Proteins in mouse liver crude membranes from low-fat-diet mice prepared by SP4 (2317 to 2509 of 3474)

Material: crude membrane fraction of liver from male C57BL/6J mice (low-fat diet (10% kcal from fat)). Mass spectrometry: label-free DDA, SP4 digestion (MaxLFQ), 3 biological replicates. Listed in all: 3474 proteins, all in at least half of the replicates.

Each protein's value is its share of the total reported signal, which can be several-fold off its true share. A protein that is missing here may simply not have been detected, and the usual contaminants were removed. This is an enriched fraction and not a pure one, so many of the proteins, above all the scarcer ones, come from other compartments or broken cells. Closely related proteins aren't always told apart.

{"rank": 2317, "gene": "Mrpl30", "description": "Large ribosomal subunit protein uL30m", "share (ppm)": 21}
{"rank": 2318, "gene": "Eea1", "description": "Early endosome antigen 1", "share (ppm)": 21}
{"rank": 2319, "gene": "Sgta", "description": "Small glutamine-rich tetratricopeptide repeat-containing protein alpha", "share (ppm)": 21}
{"rank": 2320, "gene": "Nagk", "description": "N-acetyl-D-glucosamine kinase", "share (ppm)": 21}
{"rank": 2321, "gene": "Dsg2", "description": "Desmoglein-2", "share (ppm)": 21}
{"rank": 2322, "gene": "Ppox", "description": "Protoporphyrinogen oxidase", "share (ppm)": 21}
{"rank": 2323, "gene": "Gps1", "description": "COP9 signalosome complex subunit 1", "share (ppm)": 21}
{"rank": 2324, "gene": "Tinagl1", "description": "Tubulointerstitial nephritis antigen-like", "share (ppm)": 21}
{"rank": 2325, "gene": "Tapt1", "description": "Transmembrane anterior posterior transformation protein 1", "share (ppm)": 21}
{"rank": 2326, "gene": "Cavin2", "description": "Caveolae-associated protein 2", "share (ppm)": 21}
{"rank": 2327, "gene": "Syap1", "description": "Synapse-associated protein 1", "share (ppm)": 21}
{"rank": 2328, "gene": "Cfb", "description": "Complement factor B", "share (ppm)": 21}
{"rank": 2329, "gene": "Cisd2", "description": "CDGSH iron-sulfur domain-containing protein 2", "share (ppm)": 21}
{"rank": 2330, "gene": "Arfgef1", "description": "Brefeldin A-inhibited guanine nucleotide-exchange protein 1", "share (ppm)": 21}
{"rank": 2331, "gene": "Mrpl44", "description": "Large ribosomal subunit protein mL44", "share (ppm)": 21}
{"rank": 2332, "gene": "Ap3d1", "description": "AP-3 complex subunit delta-1", "share (ppm)": 21}
{"rank": 2333, "gene": "Bet1", "description": "BET1 homolog", "share (ppm)": 21}
{"rank": 2334, "gene": "Pla2g12b", "description": "Group XIIB secretory phospholipase A2-like protein", "share (ppm)": 21}
{"rank": 2335, "gene": "Gas2", "description": "Growth arrest-specific protein 2", "share (ppm)": 21}
{"rank": 2336, "gene": "Coro7", "description": "Coronin-7", "share (ppm)": 21}
{"rank": 2337, "gene": "Tln2", "description": "Talin-2", "share (ppm)": 21}
{"rank": 2338, "gene": "Prkaca", "description": "cAMP-dependent protein kinase catalytic subunit alpha", "share (ppm)": 21}
{"rank": 2339, "gene": "Tollip", "description": "Toll-interacting protein", "share (ppm)": 21}
{"rank": 2340, "gene": "F11r", "description": "Junctional adhesion molecule A", "share (ppm)": 21}
{"rank": 2341, "gene": "Ighg1", "description": "Ig gamma-1 chain C region, membrane-bound form", "share (ppm)": 21}
{"rank": 2342, "gene": "Srsf6", "description": "Serine/arginine-rich splicing factor 6", "share (ppm)": 21}
{"rank": 2343, "gene": "Gsdmd", "description": "Gasdermin-D", "share (ppm)": 21}
{"rank": 2344, "gene": "Mtres1", "description": "Mitochondrial transcription rescue factor 1", "share (ppm)": 21}
{"rank": 2345, "gene": "Celf1", "description": "CUGBP Elav-like family member 1", "share (ppm)": 21}
{"rank": 2346, "gene": "Kpna3", "description": "Importin subunit alpha-4", "share (ppm)": 21}
{"rank": 2347, "gene": "Uchl5", "description": "Ubiquitin carboxyl-terminal hydrolase isozyme L5", "share (ppm)": 21}
{"rank": 2348, "gene": "Ca14", "description": "Carbonic anhydrase 14", "share (ppm)": 21}
{"rank": 2349, "gene": "Vkorc1l1", "description": "Vitamin K epoxide reductase complex subunit 1-like protein 1", "share (ppm)": 21}
{"rank": 2350, "gene": "Snrnp200", "description": "U5 small nuclear ribonucleoprotein 200 kDa helicase", "share (ppm)": 20}
{"rank": 2351, "gene": "Gstm4", "description": "Glutathione S-transferase Mu 4", "share (ppm)": 20}
{"rank": 2352, "gene": "Nt5c3a", "description": "Cytosolic 5'-nucleotidase 3A", "share (ppm)": 20}
{"rank": 2353, "gene": "S100a6", "description": "Protein S100-A6", "share (ppm)": 20}
{"rank": 2354, "gene": "Slc2a9", "description": "Solute carrier family 2, facilitated glucose transporter member 9", "share (ppm)": 20}
{"rank": 2355, "gene": "Fubp1", "description": "Far upstream element-binding protein 1", "share (ppm)": 20}
{"rank": 2356, "gene": "Psip1", "description": "PC4 and SFRS1-interacting protein", "share (ppm)": 20}
{"rank": 2357, "gene": "Slc7a2", "description": "Cationic amino acid transporter 2", "share (ppm)": 20}
{"rank": 2358, "gene": "Lyn", "description": "Tyrosine-protein kinase Lyn", "share (ppm)": 20}
{"rank": 2359, "gene": "Prkra", "description": "Interferon-inducible double-stranded RNA-dependent protein kinase activator A", "share (ppm)": 20}
{"rank": 2360, "gene": "Ubr4", "description": "E3 ubiquitin-protein ligase UBR4", "share (ppm)": 20}
{"rank": 2361, "gene": "Clmn", "description": "Calmin", "share (ppm)": 20}
{"rank": 2362, "gene": "Plpp1", "description": "Phospholipid phosphatase 1", "share (ppm)": 20}
{"rank": 2363, "gene": "Mindy1", "description": "Ubiquitin carboxyl-terminal hydrolase MINDY-1", "share (ppm)": 20}
{"rank": 2364, "gene": "Akr1b8", "description": "Aldose reductase-related protein 2", "share (ppm)": 20}
{"rank": 2365, "gene": "Grsf1", "description": "G-rich sequence factor 1", "share (ppm)": 20}
{"rank": 2366, "gene": "Acsl4", "description": "Long-chain-fatty-acid--CoA ligase 4", "share (ppm)": 20}
{"rank": 2367, "gene": "Atp2b1", "description": "Plasma membrane calcium-transporting ATPase 1", "share (ppm)": 20}
{"rank": 2368, "gene": "Lrba", "description": "Lipopolysaccharide-responsive and beige-like anchor protein", "share (ppm)": 20}
{"rank": 2369, "gene": "Cadm1", "description": "Cell adhesion molecule 1", "share (ppm)": 20}
{"rank": 2370, "gene": "Dctn2", "description": "Dynactin subunit 2", "share (ppm)": 20}
{"rank": 2371, "gene": "Afmid", "description": "Kynurenine formamidase", "share (ppm)": 20}
{"rank": 2372, "gene": "Adss1", "description": "Adenylosuccinate synthetase isozyme 1", "share (ppm)": 20}
{"rank": 2373, "gene": "Nfib", "description": "Nuclear factor 1 B-type", "share (ppm)": 20}
{"rank": 2374, "gene": "Pex11b", "description": "Peroxisomal membrane protein 11B", "share (ppm)": 20}
{"rank": 2375, "gene": "Atp6v1h", "description": "V-type proton ATPase subunit H", "share (ppm)": 20}
{"rank": 2376, "gene": "Pfas", "description": "Phosphoribosylformylglycinamidine synthase", "share (ppm)": 20}
{"rank": 2377, "gene": "Naa10", "description": "N-alpha-acetyltransferase 10", "share (ppm)": 20}
{"rank": 2378, "gene": "Dbnl", "description": "Drebrin-like protein", "share (ppm)": 20}
{"rank": 2379, "gene": "Slc6a13", "description": "Sodium- and chloride-dependent GABA transporter 2", "share (ppm)": 20}
{"rank": 2380, "gene": "Atp6v1d", "description": "V-type proton ATPase subunit D", "share (ppm)": 20}
{"rank": 2381, "gene": "Ube2d2", "description": "Ubiquitin-conjugating enzyme E2 D2", "share (ppm)": 20}
{"rank": 2382, "gene": "Srr", "description": "Serine racemase", "share (ppm)": 20}
{"rank": 2383, "gene": "Slc33a1", "description": "Acetyl-coenzyme A transporter 1", "share (ppm)": 20}
{"rank": 2384, "gene": "Lypla2", "description": "Acyl-protein thioesterase 2", "share (ppm)": 20}
{"rank": 2385, "gene": "Pex13", "description": "Peroxisomal membrane protein PEX13", "share (ppm)": 20}
{"rank": 2386, "gene": "Cryab", "description": "Alpha-crystallin B chain", "share (ppm)": 20}
{"rank": 2387, "gene": "Hdhd5", "description": "Haloacid dehalogenase-like hydrolase domain-containing 5", "share (ppm)": 20}
{"rank": 2388, "gene": "Sf3b1", "description": "Splicing factor 3B subunit 1", "share (ppm)": 20}
{"rank": 2389, "gene": "Rbm25", "description": "RNA-binding protein 25", "share (ppm)": 20}
{"rank": 2390, "gene": "Mmgt1", "description": "ER membrane protein complex subunit 5", "share (ppm)": 20}
{"rank": 2391, "gene": "Prune1", "description": "Exopolyphosphatase PRUNE1", "share (ppm)": 20}
{"rank": 2392, "gene": "Vwa5a", "description": "von Willebrand factor A domain-containing protein 5A", "share (ppm)": 20}
{"rank": 2393, "gene": "Mt-Cyb", "description": "Cytochrome b", "share (ppm)": 20}
{"rank": 2394, "gene": "Npepps", "description": "Puromycin-sensitive aminopeptidase", "share (ppm)": 20}
{"rank": 2395, "gene": "Lamtor4", "description": "Ragulator complex protein LAMTOR4", "share (ppm)": 20}
{"rank": 2396, "gene": "Fxr1", "description": "RNA-binding protein FXR1", "share (ppm)": 19}
{"rank": 2397, "gene": "Napg", "description": "Gamma-soluble NSF attachment protein", "share (ppm)": 19}
{"rank": 2398, "gene": "Pex1", "description": "Peroxisomal ATPase PEX1", "share (ppm)": 19}
{"rank": 2399, "gene": "Sh3glb1", "description": "Endophilin-B1", "share (ppm)": 19}
{"rank": 2400, "gene": "Itga5", "description": "Integrin alpha-5", "share (ppm)": 19}
{"rank": 2401, "gene": "Plch1", "description": "1-phosphatidylinositol 4,5-bisphosphate phosphodiesterase eta-1", "share (ppm)": 19}
{"rank": 2402, "gene": "Ap3b1", "description": "AP-3 complex subunit beta-1", "share (ppm)": 19}
{"rank": 2403, "gene": "Trappc3", "description": "Trafficking protein particle complex subunit 3", "share (ppm)": 19}
{"rank": 2404, "gene": "Luc7l2", "description": "Putative RNA-binding protein Luc7-like 2", "share (ppm)": 19}
{"rank": 2405, "gene": "Cyp4f3", "description": "Cytochrome P450 4F3", "share (ppm)": 19}
{"rank": 2406, "gene": "Dnajc19", "description": "Mitochondrial import inner membrane translocase subunit TIM14", "share (ppm)": 19}
{"rank": 2407, "gene": "Gba1", "description": "Lysosomal acid glucosylceramidase", "share (ppm)": 19}
{"rank": 2408, "gene": "Dpp9", "description": "Dipeptidyl peptidase 9", "share (ppm)": 19}
{"rank": 2409, "gene": "Rhot1", "description": "Mitochondrial Rho GTPase 1", "share (ppm)": 19}
{"rank": 2410, "gene": "Rad23a", "description": "UV excision repair protein RAD23 homolog A", "share (ppm)": 19}
{"rank": 2411, "gene": "Abcc4", "description": "ATP-binding cassette sub-family C member 4", "share (ppm)": 19}
{"rank": 2412, "gene": "Pld4", "description": "5'-3' exonuclease PLD4", "share (ppm)": 19}
{"rank": 2413, "gene": "Bub3", "description": "Mitotic checkpoint protein BUB3", "share (ppm)": 19}
{"rank": 2414, "gene": "Snrnp40", "description": "U5 small nuclear ribonucleoprotein 40 kDa protein", "share (ppm)": 19}
{"rank": 2415, "gene": "Wdr5", "description": "WD repeat-containing protein 5", "share (ppm)": 19}
{"rank": 2416, "gene": "Dync1li1", "description": "Cytoplasmic dynein 1 light intermediate chain 1", "share (ppm)": 19}
{"rank": 2417, "gene": "Tbrg4", "description": "FAST kinase domain-containing protein 4", "share (ppm)": 19}
{"rank": 2418, "gene": "Mybbp1a", "description": "Myb-binding protein 1A", "share (ppm)": 19}
{"rank": 2419, "gene": "Nlrx1", "description": "NLR family member X1", "share (ppm)": 19}
{"rank": 2420, "gene": "Tfr2", "description": "Transferrin receptor protein 2", "share (ppm)": 19}
{"rank": 2421, "gene": "F10", "description": "Coagulation factor X", "share (ppm)": 19}
{"rank": 2422, "gene": "Inhca", "description": "Inhibitor of carbonic anhydrase", "share (ppm)": 19}
{"rank": 2423, "gene": "Ndufaf1", "description": "Complex I intermediate-associated protein 30, mitochondrial", "share (ppm)": 19}
{"rank": 2424, "gene": "Ngp", "description": "Neutrophilic granule protein", "share (ppm)": 19}
{"rank": 2425, "gene": "Ddx39a", "description": "ATP-dependent RNA helicase DDX39A", "share (ppm)": 19}
{"rank": 2426, "gene": "Tap2", "description": "Antigen peptide transporter 2", "share (ppm)": 19}
{"rank": 2427, "gene": "Tjp2", "description": "Tight junction protein 2", "share (ppm)": 19}
{"rank": 2428, "gene": "Rin3", "description": "Ras and Rab interactor 3", "share (ppm)": 19}
{"rank": 2429, "gene": "Pgs1", "description": "CDP-diacylglycerol--glycerol-3-phosphate 3-phosphatidyltransferase, mitochondrial", "share (ppm)": 19}
{"rank": 2430, "gene": "Creld2", "description": "Protein disulfide isomerase Creld2", "share (ppm)": 19}
{"rank": 2431, "gene": "Mcat", "description": "Malonyl-CoA-acyl carrier protein transacylase, mitochondrial", "share (ppm)": 19}
{"rank": 2432, "gene": "Myg1", "description": "MYG1 exonuclease", "share (ppm)": 19}
{"rank": 2433, "gene": "Ilf3", "description": "Interleukin enhancer-binding factor 3", "share (ppm)": 19}
{"rank": 2434, "gene": "Api5", "description": "Apoptosis inhibitor 5", "share (ppm)": 19}
{"rank": 2435, "gene": "Cask", "description": "Peripheral plasma membrane protein CASK", "share (ppm)": 19}
{"rank": 2436, "gene": "Ctbp1", "description": "C-terminal-binding protein 1", "share (ppm)": 19}
{"rank": 2437, "gene": "Smc3", "description": "Structural maintenance of chromosomes protein 3", "share (ppm)": 18}
{"rank": 2438, "gene": "Tmx2", "description": "Thioredoxin-related transmembrane protein 2", "share (ppm)": 18}
{"rank": 2439, "gene": "Sec23ip", "description": "SEC23-interacting protein", "share (ppm)": 18}
{"rank": 2440, "gene": "Tex264", "description": "Testis-expressed protein 264 homolog", "share (ppm)": 18}
{"rank": 2441, "gene": "Slc67a1", "description": "Solute carrier family 22 member 18", "share (ppm)": 18}
{"rank": 2442, "gene": "Gpat4", "description": "Glycerol-3-phosphate acyltransferase 4", "share (ppm)": 18}
{"rank": 2443, "gene": "Itgal", "description": "Integrin alpha-L", "share (ppm)": 18}
{"rank": 2444, "gene": "Chmp2a", "description": "Charged multivesicular body protein 2a", "share (ppm)": 18}
{"rank": 2445, "gene": "Ecpas", "description": "Proteasome adapter and scaffold protein ECM29", "share (ppm)": 18}
{"rank": 2446, "gene": "Smu1", "description": "WD40 repeat-containing protein SMU1", "share (ppm)": 18}
{"rank": 2447, "gene": "C2cd2", "description": "C2 domain-containing protein 2", "share (ppm)": 18}
{"rank": 2448, "gene": "Rbm39", "description": "RNA-binding protein 39", "share (ppm)": 18}
{"rank": 2449, "gene": "Sra1", "description": "Steroid receptor RNA activator 1", "share (ppm)": 18}
{"rank": 2450, "gene": "Gfm2", "description": "Ribosome-releasing factor 2, mitochondrial", "share (ppm)": 18}
{"rank": 2451, "gene": "Acp2", "description": "Lysosomal acid phosphatase", "share (ppm)": 18}
{"rank": 2452, "gene": "Cbr3", "description": "Carbonyl reductase [NADPH] 3", "share (ppm)": 18}
{"rank": 2453, "gene": "Supt5h", "description": "Transcription elongation factor SPT5", "share (ppm)": 18}
{"rank": 2454, "gene": "Golim4", "description": "Golgi integral membrane protein 4", "share (ppm)": 18}
{"rank": 2455, "gene": "Diaph1", "description": "Protein diaphanous homolog 1", "share (ppm)": 18}
{"rank": 2456, "gene": "Drg1", "description": "Developmentally-regulated GTP-binding protein 1", "share (ppm)": 18}
{"rank": 2457, "gene": "Ttll12", "description": "Tubulin--tyrosine ligase-like protein 12", "share (ppm)": 18}
{"rank": 2458, "gene": "Ist1", "description": "IST1 homolog", "share (ppm)": 18}
{"rank": 2459, "gene": "Agk", "description": "Acylglycerol kinase, mitochondrial", "share (ppm)": 18}
{"rank": 2460, "gene": "Uba52", "description": "Ubiquitin-ribosomal protein eL40 fusion protein", "share (ppm)": 18}
{"rank": 2461, "gene": "Tbc1d15", "description": "TBC1 domain family member 15", "share (ppm)": 18}
{"rank": 2462, "gene": "Xpnpep1", "description": "Xaa-Pro aminopeptidase 1", "share (ppm)": 18}
{"rank": 2463, "gene": "Pak2", "description": "Serine/threonine-protein kinase PAK 2", "share (ppm)": 18}
{"rank": 2464, "gene": "Gna13", "description": "Guanine nucleotide-binding protein subunit alpha-13", "share (ppm)": 18}
{"rank": 2465, "gene": "Sdr42e1", "description": "Short-chain dehydrogenase/reductase family 42E member 1", "share (ppm)": 18}
{"rank": 2466, "gene": "Prkaa2", "description": "5'-AMP-activated protein kinase catalytic subunit alpha-2", "share (ppm)": 18}
{"rank": 2467, "gene": "Ppp2r2a", "description": "Serine/threonine-protein phosphatase 2A 55 kDa regulatory subunit B alpha isoform", "share (ppm)": 18}
{"rank": 2468, "gene": "Ptpn11", "description": "Tyrosine-protein phosphatase non-receptor type 11", "share (ppm)": 18}
{"rank": 2469, "gene": "Pef1", "description": "Peflin", "share (ppm)": 18}
{"rank": 2470, "gene": "Srsf5", "description": "Serine/arginine-rich splicing factor 5", "share (ppm)": 18}
{"rank": 2471, "gene": "Hnrnpdl", "description": "Heterogeneous nuclear ribonucleoprotein D-like", "share (ppm)": 18}
{"rank": 2472, "gene": "Mbp", "description": "Myelin basic protein", "share (ppm)": 18}
{"rank": 2473, "gene": "Ap3m1", "description": "AP-3 complex subunit mu-1", "share (ppm)": 18}
{"rank": 2474, "gene": "Dtd2", "description": "D-aminoacyl-tRNA deacylase 2", "share (ppm)": 18}
{"rank": 2475, "gene": "Prcp", "description": "Lysosomal Pro-X carboxypeptidase", "share (ppm)": 18}
{"rank": 2476, "gene": "Tmem109", "description": "Voltage-gated monoatomic cation channel TMEM109", "share (ppm)": 18}
{"rank": 2477, "gene": "Ecsit", "description": "Evolutionarily conserved signaling intermediate in Toll pathway, mitochondrial", "share (ppm)": 18}
{"rank": 2478, "gene": "Ndrg1", "description": "Protein NDRG1", "share (ppm)": 18}
{"rank": 2479, "gene": "Ndufaf3", "description": "NADH dehydrogenase [ubiquinone] 1 alpha subcomplex assembly factor 3", "share (ppm)": 18}
{"rank": 2480, "gene": "Tsn", "description": "Translin", "share (ppm)": 18}
{"rank": 2481, "gene": "Rpl37", "description": "Large ribosomal subunit protein eL37", "share (ppm)": 18}
{"rank": 2482, "gene": "Abraxas2", "description": "BRISC complex subunit Abraxas 2", "share (ppm)": 18}
{"rank": 2483, "gene": "Lsm3", "description": "U6 snRNA-associated Sm-like protein LSm3", "share (ppm)": 17}
{"rank": 2484, "gene": "Baiap2l1", "description": "BAR/IMD domain-containing adapter protein 2-like 1", "share (ppm)": 17}
{"rank": 2485, "gene": "Cul1", "description": "Cullin-1", "share (ppm)": 17}
{"rank": 2486, "gene": "Map4", "description": "Microtubule-associated protein 4", "share (ppm)": 17}
{"rank": 2487, "gene": "Steap3", "description": "Metalloreductase STEAP3", "share (ppm)": 17}
{"rank": 2488, "gene": "Nolc1", "description": "Nucleolar and coiled-body phosphoprotein 1", "share (ppm)": 17}
{"rank": 2489, "gene": "Ddx21", "description": "Nucleolar RNA helicase 2", "share (ppm)": 17}
{"rank": 2490, "gene": "Gmppa", "description": "Mannose-1-phosphate guanylyltransferase regulatory subunit alpha", "share (ppm)": 17}
{"rank": 2491, "gene": "Drg2", "description": "Developmentally-regulated GTP-binding protein 2", "share (ppm)": 17}
{"rank": 2492, "gene": "Eif2b5", "description": "Translation initiation factor eIF2B subunit epsilon", "share (ppm)": 17}
{"rank": 2493, "gene": "Cmtm4", "description": "CKLF-like MARVEL transmembrane domain-containing protein 4", "share (ppm)": 17}
{"rank": 2494, "gene": "Sdr39u1", "description": "Epimerase family protein SDR39U1", "share (ppm)": 17}
{"rank": 2495, "gene": "Nckap1", "description": "Nck-associated protein 1", "share (ppm)": 17}
{"rank": 2496, "gene": "Hpn", "description": "Serine protease hepsin", "share (ppm)": 17}
{"rank": 2497, "gene": "Sec23b", "description": "Protein transport protein Sec23B", "share (ppm)": 17}
{"rank": 2498, "gene": "Cyp7a1", "description": "Cytochrome P450 7A1", "share (ppm)": 17}
{"rank": 2499, "gene": "Hip1r", "description": "Huntingtin-interacting protein 1-related protein", "share (ppm)": 17}
{"rank": 2500, "gene": "Ap3s1", "description": "AP-3 complex subunit sigma-1", "share (ppm)": 17}
{"rank": 2501, "gene": "Q8VE95", "description": "UPF0598 protein C8orf82 homolog", "share (ppm)": 17}
{"rank": 2502, "gene": "Uck1", "description": "Uridine-cytidine kinase 1", "share (ppm)": 17}
{"rank": 2503, "gene": "Cyp4b1", "description": "Cytochrome P450 4B1", "share (ppm)": 17}
{"rank": 2504, "gene": "Ssrp1", "description": "FACT complex subunit SSRP1", "share (ppm)": 17}
{"rank": 2505, "gene": "Acin1", "description": "Apoptotic chromatin condensation inducer in the nucleus", "share (ppm)": 17}
{"rank": 2506, "gene": "Ubl4a", "description": "Ubiquitin-like protein 4A", "share (ppm)": 17}
{"rank": 2507, "gene": "Rras2", "description": "Ras-related protein R-Ras2", "share (ppm)": 17}
{"rank": 2508, "gene": "Dpy30", "description": "Protein dpy-30 homolog", "share (ppm)": 17}
{"rank": 2509, "gene": "Pnpla8", "description": "Calcium-independent phospholipase A2-gamma", "share (ppm)": 17}